== Staphylococcus aureus isdE, High-affinity heme uptake system protein IsdE ==

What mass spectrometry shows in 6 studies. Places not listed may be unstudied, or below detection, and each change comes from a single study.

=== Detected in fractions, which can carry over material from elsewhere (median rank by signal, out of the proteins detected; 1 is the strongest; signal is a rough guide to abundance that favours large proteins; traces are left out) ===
- cultured cells, cell surface  #77 of 510 (1 study)

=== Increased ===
- Staphylococcus aureus USA300 JE2 strains grown in Mueller-Hinton broth | monensin-resistant mutant 2 vs susceptible parent strain | 1.5x (n=2)
- Staphylococcus aureus USA300 JE2 strains grown in Mueller-Hinton broth | monensin-resistant mutant 4 vs susceptible parent strain | 1.9x (n=2)
- Staphylococcus aureus USA300 Lac (JE2) cells | 6 µM L15 (5 h) vs DMSO | 2.1x (n=4)
- secreted proteins from Staphylococcus aureus USA300 LAC cultures grown in TSB | 16 h vs 3 h of growth | 2.3x (n=4)
- Staphylococcus aureus JE2 (MRSA) cultures grown on agar | growth on bovine serum vs growth on BHI | 78x (n=5)
- Staphylococcus aureus JE2 (MRSA) cultures grown on agar | growth in milk vs growth on BHI | 8.3x (n=5)

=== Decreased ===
- cells of Staphylococcus aureus USA300 LAC grown in TSB | 16 h vs 3 h of growth | 1.9x (n=4)
- culture supernatant (secretome) of methicillin-resistant Staphylococcus aureus MRSA-1369 grown in chemically defined medium | SS1045B (0.5 uM, 18 h) vs DMSO vehicle | 1.8x (n=3)
- Staphylococcus aureus JE2 (MRSA) cultures grown on agar | growth in milk vs growth on bovine serum | 8.7x (n=5)